== Ig-like domain-containing protein (A0A5F4D3E6), Canis lupus ==

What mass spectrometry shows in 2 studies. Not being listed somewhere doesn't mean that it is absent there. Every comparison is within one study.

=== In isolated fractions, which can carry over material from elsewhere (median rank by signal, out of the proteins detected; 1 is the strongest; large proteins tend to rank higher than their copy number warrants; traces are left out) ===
- cecum, mucus  rank 100 of 2700 (1 study)
- proximal colon, mucus  rank 240 of 3200 (1 study)
- distal colon, mucus  rank 280 of 3600 (1 study)
- cerebrospinal fluid, SEC fraction 5  rank 280 of 1200 (1 study)

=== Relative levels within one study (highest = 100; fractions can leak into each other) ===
- cecum mucus 100, proximal colon mucus 47, distal colon mucus 32, stomach mucus 27, down to jejunum mucus 1

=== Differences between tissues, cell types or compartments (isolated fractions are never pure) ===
- pooled cerebrospinal fluid from dogs; SEC fraction 3 vs SEC fraction 5: quantified only in SEC fraction 5 (n=3)